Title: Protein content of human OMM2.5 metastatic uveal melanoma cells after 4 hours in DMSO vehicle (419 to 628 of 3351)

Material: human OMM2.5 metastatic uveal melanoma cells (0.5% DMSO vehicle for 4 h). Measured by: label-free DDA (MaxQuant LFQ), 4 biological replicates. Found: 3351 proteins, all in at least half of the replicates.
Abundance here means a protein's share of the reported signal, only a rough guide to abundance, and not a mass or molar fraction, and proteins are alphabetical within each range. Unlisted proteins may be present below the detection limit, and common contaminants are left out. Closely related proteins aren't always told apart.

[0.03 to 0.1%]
- AARS1 (Alanine--tRNA ligase, cytoplasmic)
- ACLY (ATP-citrate synthase)
- ACP1 (Low molecular weight phosphotyrosine protein phosphatase)
- ACTR1A (Alpha-centractin)
- AK2 (Adenylate kinase 2, mitochondrial)
- ALDOC (Fructose-bisphosphate aldolase C)
- ANXA6 (Annexin A6)
- ARF1/ARF3 (ADP-ribosylation factor 1)
- ASNS (Asparagine synthetase [glutamine-hydrolyzing])
- ATL3 (Atlastin-3)
- ATOX1 (Copper transport protein ATOX1)
- ATP2A2 (Sarcoplasmic/endoplasmic reticulum calcium ATPase 2)
- ATP5F1C (ATP synthase F(1) complex subunit gamma, mitochondrial)
- ATP6V1A (V-type proton ATPase catalytic subunit A)
- ATP6V1B2 (V-type proton ATPase subunit B, brain isoform)
- ATP6V1C1 (V-type proton ATPase subunit C 1)
- ATP6V1E1/ATP6V1E2 (V-type proton ATPase subunit E 1)
- ATP6V1H (V-type proton ATPase subunit H)
- BTF3 (Transcription factor BTF3)
- C21orf59 (UPF0769 protein C21orf59)
- CALD1 (Caldesmon)
- CAND1 (Cullin-associated NEDD8-dissociated protein 1)
- CAPRIN1 (Caprin-1)
- CCT3 (T-complex protein 1 subunit gamma)
- CCT4 (T-complex protein 1 subunit delta)
- CCT8 (T-complex protein 1 subunit theta)
- CD81 (CD81 antigen)
- CHCHD3 (MICOS complex subunit MIC19)
- CHD4 (Chromodomain-helicase-DNA-binding protein 4)
- CIAPIN1 (Anamorsin)
- CIRBP (Cold-inducible RNA-binding protein)
- CNN3 (Calponin-3)
- COMT (Catechol O-methyltransferase)
- CORO1B (Coronin-1B)
- COTL1 (Coactosin-like protein)
- CRYAB (Alpha-crystallin B chain)
- CSDE1 (Cold shock domain-containing protein E1)
- DDB1 (DNA damage-binding protein 1)
- DDX21 (Nucleolar RNA helicase 2)
- DHRS7 (Dehydrogenase/reductase SDR family member 7)
- DHX9 (ATP-dependent RNA helicase A)
- DNAJB11 (DnaJ homolog subfamily B member 11)
- DNAJC8 (DnaJ homolog subfamily C member 8)
- DYNC1H1 (Cytoplasmic dynein 1 heavy chain 1)
- ECHS1 (Enoyl-CoA hydratase, mitochondrial)
- EFTUD2 (116 kDa U5 small nuclear ribonucleoprotein component)
- EIF1AY (Eukaryotic translation initiation factor 1A, Y-chromosomal)
- EIF3B (Eukaryotic translation initiation factor 3 subunit B)
- EIF3E (Eukaryotic translation initiation factor 3 subunit E)
- EIF3G (Eukaryotic translation initiation factor 3 subunit G)
- EIF3H (Eukaryotic translation initiation factor 3 subunit H)
- EIF3L (Eukaryotic translation initiation factor 3 subunit L)
- EIF4A3 (Eukaryotic initiation factor 4A-III)
- EIF4B (Eukaryotic translation initiation factor 4B)
- EIF4G1 (Eukaryotic translation initiation factor 4 gamma 1)
- EIF6 (Eukaryotic translation initiation factor 6)
- ELAVL1 (ELAV-like protein 1)
- ELOB (Elongin-B)
- EMD (Emerin)
- ERLEC1 (Endoplasmic reticulum lectin 1)
- ESD (S-formylglutathione hydrolase)
- ETF1 (Eukaryotic peptide chain release factor subunit 1)
- ETFB (Electron transfer flavoprotein subunit beta)
- EWSR1 (RNA-binding protein EWS)
- FAM50A (Protein FAM50A)
- FH (Fumarate hydratase, mitochondrial)
- FKBP3 (Peptidyl-prolyl cis-trans isomerase FKBP3)
- FKBP4 (Peptidyl-prolyl cis-trans isomerase FKBP4)
- FXR1 (RNA-binding protein FXR1)
- G3BP1 (Ras GTPase-activating protein-binding protein 1)
- GBA1 (Lysosomal acid glucosylceramidase)
- GCFC2 (Intron Large complex component GCFC2)
- GET3 (ATPase GET3)
- GGCT (Gamma-glutamylcyclotransferase)
- GGH (Gamma-glutamyl hydrolase)
- GLOD4 (Glyoxalase domain-containing protein 4)
- GLRX3 (Glutaredoxin-3)
- GLS (Glutaminase kidney isoform, mitochondrial)
- GNB1 (Guanine nucleotide-binding protein G(I)/G(S)/G(T) subunit beta-1)
- GNG12 (Guanine nucleotide-binding protein G(I)/G(S)/G(O) subunit gamma-12)
- GOT1 (Aspartate aminotransferase, cytoplasmic)
- GOT2 (Aspartate aminotransferase, mitochondrial)
- GSR (Glutathione reductase, mitochondrial)
- GSS (Glutathione synthetase)
- H1-2 (Histone H1.2)
- H2AX/H2AC1 (Histone H2AX)
- HEXA (Beta-hexosaminidase subunit alpha)
- HMGB2 (High mobility group protein B2)
- HMGB3 (High mobility group protein B3)
- HMGN1 (Non-histone chromosomal protein HMG-14)
- HNRNPUL2 (Heterogeneous nuclear ribonucleoprotein U-like protein 2)
- HPRT1 (Hypoxanthine-guanine phosphoribosyltransferase)
- HSD17B10 (3-hydroxyacyl-CoA dehydrogenase type-2)
- HSPH1 (Heat shock protein 105 kDa)
- HYOU1 (Hypoxia up-regulated protein 1)
- ILF2 (Interleukin enhancer-binding factor 2)
- IQGAP1 (Ras GTPase-activating-like protein IQGAP1)
- KIF5B (Kinesin-1 heavy chain)
- KPNA2 (Importin subunit alpha-1)
- KPNB1 (Importin subunit beta-1)
- LMAN1 (Protein ERGIC-53)
- LMAN2 (Vesicular integral-membrane protein VIP36)
- LONP1 (Lon protease homolog, mitochondrial)
- M6PR (Cation-dependent mannose-6-phosphate receptor)
- MANF (Mesencephalic astrocyte-derived neurotrophic factor)
- MAP2K1 (Dual specificity mitogen-activated protein kinase kinase 1)
- MAT1A (S-adenosylmethionine synthase isoform type-1)
- MAT2A (S-adenosylmethionine synthase isoform type-2)
- MCM2 (DNA replication licensing factor MCM2)
- MCM3 (DNA replication licensing factor MCM3)
- MCM4 (DNA replication licensing factor MCM4)
- NAPA (Alpha-soluble NSF attachment protein)
- NARS1 (Asparagine--tRNA ligase, cytoplasmic)
- NASP (Nuclear autoantigenic sperm protein)
- NAXE (NAD(P)H-hydrate epimerase)
- NOP56 (Nucleolar protein 56)
- OXCT1 (Succinyl-CoA:3-ketoacid coenzyme A transferase 1, mitochondrial)
- PACSIN2 (Protein kinase C and casein kinase substrate in neurons protein 2)
- PARP1 (Poly [ADP-ribose] polymerase 1)
- PDCD6 (Programmed cell death protein 6)
- PEPD (Xaa-Pro dipeptidase)
- PGD (6-phosphogluconate dehydrogenase, decarboxylating)
- PPA1 (Inorganic pyrophosphatase)
- PPIL1 (Peptidyl-prolyl cis-trans isomerase-like 1)
- PPP1CA (Serine/threonine-protein phosphatase PP1-alpha catalytic subunit)
- PSMA4 (Proteasome subunit alpha type-4)
- PSMB1 (Proteasome subunit beta type-1)
- PSMB4 (Proteasome subunit beta type-4)
- PSMB5 (Proteasome subunit beta type-5)
- PSMB6 (Proteasome subunit beta type-6)
- PSMB7 (Proteasome subunit beta type-7)
- PSMC1 (26S proteasome regulatory subunit 4)
- PSMD11 (26S proteasome non-ATPase regulatory subunit 11)
- PSMD13 (26S proteasome non-ATPase regulatory subunit 13)
- PSMD3 (26S proteasome non-ATPase regulatory subunit 3)
- PUF60 (Poly(U)-binding-splicing factor PUF60)
- Q6ZTK2 (Putative uncharacterized protein LOC400499)
- RAB2A (Ras-related protein Rab-2A)
- RAB32 (Ras-related protein Rab-32)
- RAC1/RAC2/RAC3 (Ras-related C3 botulinum toxin substrate 1)
- RALY (RNA-binding protein Raly)
- RARS1 (Arginine--tRNA ligase, cytoplasmic)
- RBBP4 (Histone-binding protein RBBP4)
- RCN2 (Reticulocalbin-2)
- REEP5 (Receptor expression-enhancing protein 5)
- RNH1 (Ribonuclease inhibitor)
- RPA2 (Replication protein A 32 kDa subunit)
- RPL10 (Large ribosomal subunit protein uL16)
- RPL21 (Large ribosomal subunit protein eL21)
- RPL30 (Large ribosomal subunit protein eL30)
- RPL35 (Large ribosomal subunit protein uL29)
- RPL35A (Large ribosomal subunit protein eL33)
- RPL36A/RPL36AL (Large ribosomal subunit protein eL42)
- RPN2 (Dolichyl-diphosphooligosaccharide--protein glycosyltransferase subunit 2)
- RPS24 (Small ribosomal subunit protein eS24)
- RRBP1 (Ribosome-binding protein 1)
- RRP9 (U3 small nucleolar RNA-interacting protein 2)
- RTN4 (Reticulon-4)
- RTRAF (RNA transcription, translation and transport factor protein)
- RUVBL1 (RuvB-like 1)
- SARNP (SAP domain-containing ribonucleoprotein)
- SEPTIN2 (Septin-2)
- SFXN1 (Sideroflexin-1)
- SKP1 (S-phase kinase-associated protein 1)
- SLC25A13 (Electrogenic aspartate/glutamate antiporter SLC25A13, mitochondrial)
- SLC25A3 (Solute carrier family 25 member 3)
- SLIRP (SRA stem-loop-interacting RNA-binding protein, mitochondrial)
- SNCA (Alpha-synuclein)
- SNRNP200 (U5 small nuclear ribonucleoprotein 200 kDa helicase)
- SNRPC (U1 small nuclear ribonucleoprotein C)
- SNRPD2 (Small nuclear ribonucleoprotein Sm D2)
- SNX1 (Sorting nexin-1)
- SPTBN1 (Spectrin beta chain, non-erythrocytic 1)
- SRP14 (Signal recognition particle 14 kDa protein)
- SRSF6 (Serine/arginine-rich splicing factor 6)
- SRSF9 (Serine/arginine-rich splicing factor 9)
- SSB (Lupus La protein)
- SSR1 (Translocon-associated protein subunit alpha)
- SSR3 (Translocon-associated protein subunit gamma)
- SSR4 (Translocon-associated protein subunit delta)
- STAM (Signal transducing adapter molecule 1)
- STRAP (Serine-threonine kinase receptor-associated protein)
- STX7 (Syntaxin-7)
- STX8 (Syntaxin-8)
- SUCLG2 (Succinate--CoA ligase [GDP-forming] subunit beta, mitochondrial)
- TARDBP (TAR DNA-binding protein 43)
- TCP1 (T-complex protein 1 subunit alpha)
- TFG (Protein TFG)
- TFRC (Transferrin receptor protein 1)
- TIMM50 (Mitochondrial import inner membrane translocase subunit TIM50)
- TMX1 (Thioredoxin-related transmembrane protein 1)
- TOMM70 (Mitochondrial import receptor subunit TOM70)
- TPM1 (Tropomyosin 1)
- TPMT (Thiopurine S-methyltransferase)
- TRAP1 (Heat shock protein 75 kDa, mitochondrial)
- TXNDC17 (Thioredoxin domain-containing protein 17)
- UFM1 (Ubiquitin-fold modifier 1)
- UQCRB (Cytochrome b-c1 complex subunit 7)
- UQCRC1 (Cytochrome b-c1 complex subunit 1, mitochondrial)
- VAPB (Vesicle-associated membrane protein-associated protein B/C)
- VARS1 (Valine--tRNA ligase)
- VBP1 (Prefoldin subunit 3)
- VPS35 (Vacuolar protein sorting-associated protein 35)
- XPO1 (Exportin-1)
- YARS1 (Tyrosine--tRNA ligase, cytoplasmic)
- YWHAH (14-3-3 protein eta)

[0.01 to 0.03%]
- HDHD5 (Haloacid dehalogenase-like hydrolase domain-containing 5)
- NUCB2 (Nucleobindin-2)
- RAB6A (Ras-related protein Rab-6A)
- RECQL (ATP-dependent DNA helicase Q1)